rpoA DNA-directed RNA polymerase subunit alpha in Pseudomonas aeruginosa [O52760]

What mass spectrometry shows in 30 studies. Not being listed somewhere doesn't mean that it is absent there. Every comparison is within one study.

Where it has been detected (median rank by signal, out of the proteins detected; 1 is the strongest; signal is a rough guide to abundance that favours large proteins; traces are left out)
* cultured cells (Pseudomonas aeruginosa with Pseudomonas phage phiKZ) — rank 59 of 3000 (2 studies, 49 to 69)
* cultured cells — rank 54 of 2500 (22 studies, middle half 42 to 78)
* intracellular in epithelial cells (Pseudomonas aeruginosa with Homo sapiens) — rank 92 of 4200 (1 study)
* cultured cells (Pseudomonas aeruginosa with Pseudomonas phage WCHPA-P1) — rank 140 of 3400 (1 study)
* pellicle biofilm — rank 700 of 1800 (1 study)

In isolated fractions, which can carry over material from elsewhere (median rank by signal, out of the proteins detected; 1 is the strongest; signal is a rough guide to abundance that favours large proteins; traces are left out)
* cultured cells, soluble fraction — rank 70 of 2200 (1 study)
* cultured cells, extracellular vesicles — rank 58 of 1500 (2 studies, 52 to 65)
* cultured cells, membranes — rank 120 of 3600 (1 study)
* cultured cells, cell surface — rank 110 of 930 (1 study)
* cultured cells, culture medium — rank 73 of 440 (1 study)
* cultured cells, polyphosphate granule-enriched pellet — rank 110 of 720 (1 study)

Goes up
* Pseudomonas aeruginosa UCBPP-PA14 cells in MOPS minimal medium | nutrient-replete growth vs 48 h nitrogen starvation | 2.4x (n=4)